Proteins co-immunoprecipitated with endogenous IGF2BP3 versus control IgG in human HCT116 cells under tunicamycin-induced ER stress [1-262 of 1048]

IGF2BP3 is an RNA-binding protein that regulates the fate of many mRNAs, including transcripts for endoplasmic reticulum stress-response proteins. HCT116 colorectal carcinoma cells were treated with 5 µg/ml tunicamycin for 4 h. Tunicamycin blocks N-linked glycosylation, causing misfolded proteins to build up in the endoplasmic reticulum and triggering the unfolded protein response. Endogenous IGF2BP3 was then pulled down with a rabbit polyclonal antibody, without RNase, and compared with a control rabbit IgG pull-down.

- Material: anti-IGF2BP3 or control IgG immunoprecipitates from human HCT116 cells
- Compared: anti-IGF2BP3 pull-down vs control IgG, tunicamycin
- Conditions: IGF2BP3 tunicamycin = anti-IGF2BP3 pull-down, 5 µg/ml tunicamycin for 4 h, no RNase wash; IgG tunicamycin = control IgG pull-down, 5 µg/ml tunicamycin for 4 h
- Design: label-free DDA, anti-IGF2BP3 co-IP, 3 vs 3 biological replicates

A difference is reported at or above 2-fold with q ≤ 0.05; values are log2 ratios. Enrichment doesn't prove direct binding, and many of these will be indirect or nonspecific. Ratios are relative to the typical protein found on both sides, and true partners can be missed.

Of 2860 proteins tested, 1048 were enriched.

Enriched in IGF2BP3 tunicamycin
- XPNPEP1 – Xaa-Pro aminopeptidase 1  +8.0, 3/3 agree
- MKI67 – Proliferation marker protein Ki-67  +7.9, 3/3 agree
- IGF2BP3 – Insulin-like growth factor 2 mRNA-binding protein 3  +7.9, 3/3 agree
- CGGBP1 – CGG triplet repeat-binding protein 1  +7.9, 3/3 agree
- UBASH3B – Ubiquitin-associated and SH3 domain-containing protein B  +7.8, 3/3 agree
- SP3 – Transcription factor Sp3  +7.7, 3/3 agree
- UBAP2 – Ubiquitin-associated protein 2  +7.6, 3/3 agree
- ZNF609 – Zinc finger protein 609  +7.6, 3/3 agree
- CLIP2 – CAP-Gly domain-containing linker protein 2  +7.3, 3/3 agree
- FNBP4 – Formin-binding protein 4  +7.0, 3/3 agree
- RBL1 – Retinoblastoma-like protein 1  +6.7, 3/3 agree
- UBAP2L – Ubiquitin-associated protein 2-like  +6.7, 3/3 agree
- SPDL1 – Protein Spindly  +6.5, 3/3 agree
- RBM34 – RNA-binding protein 34  +6.3, 3/3 agree
- R3HDM1 – R3H domain-containing protein 1  +6.1, 3/3 agree
- SRFBP1 – Serum response factor-binding protein 1  +6.1, 3/3 agree
- SMARCA5 – SWI/SNF-related matrix-associated actin-dependent regulator of chromatin subfamily A member 5  +6.1, 3/3 agree
- CSPP1 – Centrosome and spindle pole-associated protein 1  +6.0, 3/3 agree
- C8orf33 – UPF0488 protein C8orf33  +5.9, 3/3 agree
- MBIP – MAP3K12-binding inhibitory protein 1  +5.8, 3/3 agree
- HSD17B10 – 3-hydroxyacyl-CoA dehydrogenase type-2  +5.8, 3/3 agree
- IGF2BP2 – Insulin-like growth factor 2 mRNA-binding protein 2  +5.8, 3/3 agree
- FXR1 – RNA-binding protein FXR1  +5.8, 3/3 agree
- RBM33 – RNA-binding protein 33  +5.8, 3/3 agree
- TDRD3 – Tudor domain-containing protein 3  +5.8, 3/3 agree
- POLR3D – DNA-directed RNA polymerase III subunit RPC4  +5.6, 3/3 agree
- RBBP6 – E3 ubiquitin-protein ligase RBBP6  +5.6, 3/3 agree
- U2SURP – U2 snRNP-associated SURP motif-containing protein  +5.6, 3/3 agree
- TAF5 – Transcription initiation factor TFIID subunit 5  +5.5, 3/3 agree
- EBNA1BP2 – Probable rRNA-processing protein EBP2  +5.5, 3/3 agree
- CFAP410 – Cilia- and flagella-associated protein 410  +5.5, 3/3 agree
- PYM1 – Partner of Y14 and mago  +5.5, 3/3 agree
- FXR2 – RNA-binding protein FXR2  +5.4, 3/3 agree
- GFPT1 – Glutamine--fructose-6-phosphate aminotransferase [isomerizing] 1  +5.4, 3/3 agree
- RPL12 – Large ribosomal subunit protein uL11  +5.3, 3/3 agree
- RAVER1 – Ribonucleoprotein PTB-binding 1  +5.3, 3/3 agree
- TAF12 – Transcription initiation factor TFIID subunit 12  +5.2, 3/3 agree
- SFPQ – Splicing factor, proline- and glutamine-rich  +5.2, 3/3 agree
- SEPTIN9 – Septin-9  +5.1, 3/3 agree
- RPL10A – Large ribosomal subunit protein uL1  +5.1, 3/3 agree
- ACIN1 – Apoptotic chromatin condensation inducer in the nucleus  +5.1, 3/3 agree
- FAM83B – Protein FAM83B  +5.1, 3/3 agree
- MRTO4 – mRNA turnover protein 4 homolog  +5.1, 3/3 agree
- G3BP2 – Ras GTPase-activating protein-binding protein 2  +5.1, 3/3 agree
- NEK1 – Serine/threonine-protein kinase Nek1  +5.1, 3/3 agree
- FMR1 – Fragile X messenger ribonucleoprotein 1  +5.1, 3/3 agree
- RPL37 – Large ribosomal subunit protein eL37  +5.1, 3/3 agree
- MARK1 – Serine/threonine-protein kinase MARK1  +5.0, 3/3 agree
- GRWD1 – Glutamate-rich WD repeat-containing protein 1  +5.0, 3/3 agree
- PDIA6 – Protein disulfide-isomerase A6  +5.0, 3/3 agree
- RBM28 – RNA-binding protein 28  +5.0, 3/3 agree
- PRR14L – Protein PRR14L  +5.0, 3/3 agree
- PWP2 – Periodic tryptophan protein 2 homolog  +5.0, 3/3 agree
- RSL1D1 – Ribosomal L1 domain-containing protein 1  +5.0, 3/3 agree
- NOP2 – 28S rRNA (cytosine(4447)-C(5))-methyltransferase  +5.0, 3/3 agree
- RPL34 – Large ribosomal subunit protein eL34  +4.9, 3/3 agree
- NCL – Nucleolin  +4.9, 3/3 agree
- STAU1 – Double-stranded RNA-binding protein Staufen homolog 1  +4.9, 3/3 agree
- FN1 – Fibronectin  +4.9, 3/3 agree
- BRIX1 – Ribosome biogenesis protein BRX1 homolog  +4.9, 3/3 agree
- RPL30 – Large ribosomal subunit protein eL30  +4.9, 3/3 agree
- RPL7A – Large ribosomal subunit protein eL8  +4.9, 3/3 agree
- DDX18 – ATP-dependent RNA helicase DDX18  +4.9, 3/3 agree
- CHERP – Calcium homeostasis endoplasmic reticulum protein  +4.9, 3/3 agree
- RPL21 – Large ribosomal subunit protein eL21  +4.9, 3/3 agree
- NAV1 – Neuron navigator 1  +4.8, 3/3 agree
- SEPTIN10 – Septin-10  +4.8, 3/3 agree
- VANGL1 – Vang-like protein 1  +4.8, 3/3 agree
- RBM17 – Splicing factor 45  +4.8, 3/3 agree
- SAP18 – Histone deacetylase complex subunit SAP18  +4.8, 3/3 agree
- ANAPC2 – Anaphase-promoting complex subunit 2  +4.8, 3/3 agree
- RPL32 – Large ribosomal subunit protein eL32  +4.8, 3/3 agree
- RPL14 – Large ribosomal subunit protein eL14  +4.8, 3/3 agree
- RRS1 – Ribosome biogenesis regulatory protein homolog  +4.8, 3/3 agree
- RPL8 – Large ribosomal subunit protein uL2  +4.7, 3/3 agree
- RPLP2 – Large ribosomal subunit protein P2  +4.7, 3/3 agree
- CIZ1 – Cip1-interacting zinc finger protein  +4.7, 3/3 agree
- POLR3B – DNA-directed RNA polymerase III subunit RPC2  +4.7, 3/3 agree
- H1-10 – Histone H1.10  +4.7, 3/3 agree
- SEPTIN7 – Septin-7  +4.7, 3/3 agree
- RPL36 – Large ribosomal subunit protein eL36  +4.7, 3/3 agree
- DDX10 – Probable ATP-dependent RNA helicase DDX10  +4.7, 3/3 agree
- PWP1 – Periodic tryptophan protein 1 homolog  +4.7, 3/3 agree
- CKAP5 – Cytoskeleton-associated protein 5  +4.6, 3/3 agree
- WDR36 – WD repeat-containing protein 36  +4.6, 3/3 agree
- RPL6 – Large ribosomal subunit protein eL6  +4.6, 3/3 agree
- SPATS2L – SPATS2-like protein  +4.6, 3/3 agree
- MLST8 – Target of rapamycin complex subunit LST8  +4.6, 3/3 agree
- TOPBP1 – DNA topoisomerase 2-binding protein 1  +4.6, 3/3 agree
- YEATS2 – YEATS domain-containing protein 2  +4.6, 3/3 agree
- CCDC137 – Coiled-coil domain-containing protein 137  +4.6, 3/3 agree
- RPL13 – Large ribosomal subunit protein eL13  +4.6, 3/3 agree
- CDC27 – Cell division cycle protein 27 homolog  +4.6, 3/3 agree
- ANAPC7 – Anaphase-promoting complex subunit 7  +4.5, 3/3 agree
- CPAP – Centrosomal P4.1-associated protein  +4.5, 3/3 agree
- RPL28 – Large ribosomal subunit protein eL28  +4.5, 3/3 agree
- CACYBP – Calcyclin-binding protein  +4.5, 3/3 agree
- ZCCHC3 – Zinc finger CCHC domain-containing protein 3  +4.5, 3/3 agree
- RPLP0 – Large ribosomal subunit protein uL10  +4.5, 3/3 agree
- ANAPC1 – Anaphase-promoting complex subunit 1  +4.5, 3/3 agree
- SEPTIN2 – Septin-2  +4.5, 3/3 agree
- WDR5 – WD repeat-containing protein 5  +4.4, 3/3 agree
- RPL17 – Large ribosomal subunit protein uL22  +4.4, 3/3 agree
- ZC3H18 – Zinc finger CCCH domain-containing protein 18  +4.4, 3/3 agree
- EXOSC2 – Exosome complex component RRP4  +4.4, 3/3 agree
- RPL11 – Large ribosomal subunit protein uL5  +4.4, 3/3 agree
- DIDO1 – Death-inducer obliterator 1  +4.4, 3/3 agree
- PPAN – Suppressor of SWI4 1 homolog  +4.4, 3/3 agree
- NIFK – MKI67 FHA domain-interacting nucleolar phosphoprotein  +4.3, 3/3 agree
- NONO – Non-POU domain-containing octamer-binding protein  +4.3, 3/3 agree
- PABPN1 – Polyadenylate-binding protein 2  +4.3, 3/3 agree
- RPL31 – Large ribosomal subunit protein eL31  +4.3, 3/3 agree
- RPL29 – Large ribosomal subunit protein eL29  +4.3, 3/3 agree
- GPX3 – Glutathione peroxidase 3  +4.3, 3/3 agree
- ZC3H3 – Zinc finger CCCH domain-containing protein 3  +4.3, 3/3 agree
- CDC23 – Cell division cycle protein 23 homolog  +4.3, 3/3 agree
- RPL27 – Large ribosomal subunit protein eL27  +4.3, 3/3 agree
- SEPTIN11 – Septin-11  +4.3, 3/3 agree
- THOC6 – THO complex subunit 6  +4.3, 3/3 agree
- BBX – HMG box transcription factor BBX  +4.2, 3/3 agree
- ZKSCAN8 – Zinc finger protein with KRAB and SCAN domains 8  +4.2, 3/3 agree
- ZC3H14 – Zinc finger CCCH domain-containing protein 14  +4.2, 3/3 agree
- MOV10 – Helicase MOV-10  +4.2, 3/3 agree
- MAGEB2 – Melanoma-associated antigen B2  +4.2, 3/3 agree
- RPL37A – Large ribosomal subunit protein eL43  +4.2, 3/3 agree
- RPL4 – Large ribosomal subunit protein uL4  +4.2, 3/3 agree
- SEPTIN8 – Septin-8  +4.2, 3/3 agree
- RPL15 – Large ribosomal subunit protein eL15  +4.2, 3/3 agree
- TBP – TATA-box-binding protein  +4.2, 3/3 agree
- TBL3 – Transducin beta-like protein 3  +4.2, 3/3 agree
- WDR74 – WD repeat-containing protein 74  +4.2, 3/3 agree

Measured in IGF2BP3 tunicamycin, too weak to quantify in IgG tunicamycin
- PPIL3 – Peptidyl-prolyl cis-trans isomerase-like 3  3/3 replicates
- BACC1 – BPTF-associated chromatin complex component 1  3/3 replicates
- CDC26 – Anaphase-promoting complex subunit CDC26  3/3 replicates
- DPY30 – Protein dpy-30 homolog  3/3 replicates
- SEPSECS – O-phosphoseryl-tRNA(Sec) selenium transferase  3/3 replicates
- ARHGAP19 – Rho GTPase-activating protein 19  3/3 replicates
- ABRAXAS1 – BRCA1-A complex subunit Abraxas 1  3/3 replicates
- PLCH1 – 1-phosphatidylinositol 4,5-bisphosphate phosphodiesterase eta-1  3/3 replicates
- RELA – Transcription factor p65  3/3 replicates
- UBE2A – Ubiquitin-conjugating enzyme E2 A  3/3 replicates
- SPATS2 – Spermatogenesis-associated serine-rich protein 2  3/3 replicates
- THOC5 – THO complex subunit 5  3/3 replicates
- SHBG – Sex hormone-binding globulin  3/3 replicates
- RPLP1 – Large ribosomal subunit protein P1  3/3 replicates
- NFKBIB – NF-kappa-B inhibitor beta  3/3 replicates
- ZNF205 – Transcriptional repressor RHIT  3/3 replicates
- IGF2BP1 – Insulin-like growth factor 2 mRNA-binding protein 1  3/3 replicates
- TAF4 – Transcription initiation factor TFIID subunit 4  3/3 replicates
- HMGXB4 – HMG domain-containing protein 4  3/3 replicates
- MTSS2 – Protein MTSS 2  3/3 replicates
- NR3C1 – Glucocorticoid receptor  3/3 replicates
- TAF9 – Transcription initiation factor TFIID subunit 9  3/3 replicates
- SLX4IP – Protein SLX4IP  3/3 replicates
- GATAD1 – GATA zinc finger domain-containing protein 1  3/3 replicates
- DGCR8 – Microprocessor complex subunit DGCR8  3/3 replicates
- AKNA – Microtubule organization protein AKNA  3/3 replicates
- QKI – KH domain-containing RNA-binding protein QKI  3/3 replicates
- NADK – NAD kinase  3/3 replicates
- ZZZ3 – ZZ-type zinc finger-containing protein 3  3/3 replicates
- REXO4 – RNA exonuclease 4  3/3 replicates
- GTF2H3 – General transcription factor IIH subunit 3  3/3 replicates
- SLX4 – Structure-specific endonuclease subunit SLX4  3/3 replicates
- ANAPC5 – Anaphase-promoting complex subunit 5  3/3 replicates
- TAF9B – Transcription initiation factor TFIID subunit 9B  3/3 replicates
- EXOSC1 – Exosome complex component CSL4  3/3 replicates
- SKIC8 – Superkiller complex protein 8  3/3 replicates
- PON3 – Serum paraoxonase/lactonase 3  3/3 replicates
- POLR3H – DNA-directed RNA polymerase III subunit RPC8  3/3 replicates
- SPEN – Msx2-interacting protein  3/3 replicates
- LIN37 – Protein lin-37 homolog  3/3 replicates
- EXOSC8 – Exosome complex component RRP43  3/3 replicates
- ELL – RNA polymerase II elongation factor ELL  3/3 replicates
- CLEC16A – Protein CLEC16A  3/3 replicates
- TAF8 – Transcription initiation factor TFIID subunit 8  3/3 replicates
- RPL26L1 – Ribosomal protein uL24-like  3/3 replicates
- DYNLL2 – Dynein light chain 2, cytoplasmic  3/3 replicates
- MSI2 – RNA-binding protein Musashi homolog 2  3/3 replicates
- NFYC – Nuclear transcription factor Y subunit gamma  3/3 replicates
- C1D – Nuclear nucleic acid-binding protein C1D  3/3 replicates
- CRCP – DNA-directed RNA polymerase III subunit RPC9  3/3 replicates
- STAU2 – Double-stranded RNA-binding protein Staufen homolog 2  3/3 replicates
- USP31 – Ubiquitin carboxyl-terminal hydrolase 31  3/3 replicates
- LIN9 – Protein lin-9 homolog  3/3 replicates
- WBP4 – WW domain-binding protein 4  3/3 replicates
- ENTR1 – Endosome-associated-trafficking regulator 1  3/3 replicates
- GEN1 – Flap endonuclease GEN homolog 1  3/3 replicates
- SRPK2 – SRSF protein kinase 2  3/3 replicates
- LSM12 – Protein LSM12  3/3 replicates
- NSD2 – Histone-lysine N-methyltransferase NSD2  3/3 replicates
- POLR3G – DNA-directed RNA polymerase III subunit RPC7  3/3 replicates
- EXOSC4 – Exosome complex component RRP41  3/3 replicates
- SPOUT1 – 28S rRNA (uridine-N(3))-methyltransferase  3/3 replicates
- SNRNP27 – U4/U6.U5 small nuclear ribonucleoprotein 27 kDa protein  3/3 replicates
- ZBTB24 – Zinc finger and BTB domain-containing protein 24  3/3 replicates
- CBLL1 – E3 ubiquitin-protein ligase Hakai  3/3 replicates
- ZNF593 – Zinc finger protein 593  3/3 replicates
- RSL24D1 – Probable ribosome biogenesis protein RLP24  3/3 replicates
- PLA2G7 – Platelet-activating factor acetylhydrolase  3/3 replicates
- CPB2 – Carboxypeptidase B2  3/3 replicates
- DDX59 – Probable ATP-dependent RNA helicase DDX59  3/3 replicates
- PHF12 – PHD finger protein 12  3/3 replicates
- ERCC4 – DNA repair endonuclease XPF  3/3 replicates
- SAA4 – Serum amyloid A-4 protein  3/3 replicates
- CEP83 – Centrosomal protein of 83 kDa  3/3 replicates
- LARP4 – La-related protein 4  3/3 replicates
- KLHL8 – Kelch-like protein 8  3/3 replicates
- UTP23 – rRNA-processing protein UTP23 homolog  3/3 replicates
- POLR3F – DNA-directed RNA polymerase III subunit RPC6  3/3 replicates
- ENO3 – Beta-enolase  3/3 replicates
- RERE – Arginine-glutamic acid dipeptide repeats protein  3/3 replicates
- NUSAP1 – Nucleolar and spindle-associated protein 1  3/3 replicates
- KMT2A – Histone-lysine N-methyltransferase 2A  3/3 replicates
- CCDC9 – Coiled-coil domain-containing protein 9  3/3 replicates
- MMP9 – Matrix metalloproteinase-9  3/3 replicates
- E2F4 – Transcription factor E2F4  3/3 replicates
- GTF2H1 – General transcription factor IIH subunit 1  3/3 replicates
- KDM5A – Lysine-specific demethylase 5A  3/3 replicates
- LIN52 – Protein lin-52 homolog  3/3 replicates
- WDR89 – WD repeat-containing protein 89  3/3 replicates
- SGF29 – SAGA-associated factor 29  3/3 replicates
- SEPTIN3 – Neuronal-specific septin-3  3/3 replicates
- LSM7 – U6 snRNA-associated Sm-like protein LSm7  3/3 replicates
- ZNF48 – Zinc finger protein 48  3/3 replicates
- RBBP5 – Retinoblastoma-binding protein 5  3/3 replicates
- PURB – Transcriptional regulator protein Pur-beta  3/3 replicates
- RBM42 – RNA-binding protein 42  3/3 replicates
- RPP25L – Ribonuclease P protein subunit p25-like protein  3/3 replicates
- FERMT3 – Fermitin family homolog 3  3/3 replicates
- USP36 – Ubiquitin carboxyl-terminal hydrolase 36  3/3 replicates
- NOC3L – Nucleolar complex protein 3 homolog  3/3 replicates
- TNRC18 – Trinucleotide repeat-containing gene 18 protein  3/3 replicates
- ZCCHC7 – Zinc finger CCHC domain-containing protein 7  3/3 replicates
- POC1B – POC1 centriolar protein homolog B  3/3 replicates
- NPAT – Protein NPAT  3/3 replicates
- CEBPZ – CCAAT/enhancer-binding protein zeta  3/3 replicates
- BAP1 – Ubiquitin carboxyl-terminal hydrolase BAP1  3/3 replicates
- TFDP1 – Transcription factor Dp-1  3/3 replicates
- USPL1 – SUMO-specific isopeptidase USPL1  3/3 replicates
- ZNF22 – Zinc finger protein 22  3/3 replicates
- BMI1 – Polycomb complex protein BMI-1  3/3 replicates
- SFSWAP – Splicing factor, suppressor of white-apricot homolog  3/3 replicates
- THOC7 – THO complex subunit 7  3/3 replicates
- MFAP4 – Microfibril-associated glycoprotein 4  3/3 replicates
- NVL – Nuclear valosin-containing protein-like  3/3 replicates
- SAP130 – Histone deacetylase complex subunit SAP130  3/3 replicates
- ZBTB33 – Transcriptional regulator Kaiso  3/3 replicates
- NEMF – Ribosome quality control complex subunit NEMF  3/3 replicates
- TADA2B – Transcriptional adapter 2-beta  3/3 replicates
- PHC3 – Polyhomeotic-like protein 3  3/3 replicates
- INO80C – INO80 complex subunit C  3/3 replicates
- SEPTIN5 – Septin-5  3/3 replicates
- KIF18A – Kinesin-like protein KIF18A  3/3 replicates
- F10 – Coagulation factor X  3/3 replicates
- SUPT20H – Transcription factor SPT20 homolog  3/3 replicates
- GRAMD4 – GRAM domain-containing protein 4  3/3 replicates
- TIMP2 – Metalloproteinase inhibitor 2  3/3 replicates
- CWC27 – Spliceosome-associated protein CWC27 homolog  3/3 replicates
- RNPC3 – RNA-binding region-containing protein 3  3/3 replicates
- MCM10 – Protein MCM10 homolog  3/3 replicates
- RPP40 – Ribonuclease P protein subunit p40  3/3 replicates
- FZR1 – Fizzy-related protein homolog  3/3 replicates

Besides IGF2BP3, RNA-binding proteins such as FXR1, UBAP2L, RBM33 and RBM34 are strongly enriched. The antibody also recognizes IGF2BP2, so some of the IGF2BP2 enrichment may reflect direct capture.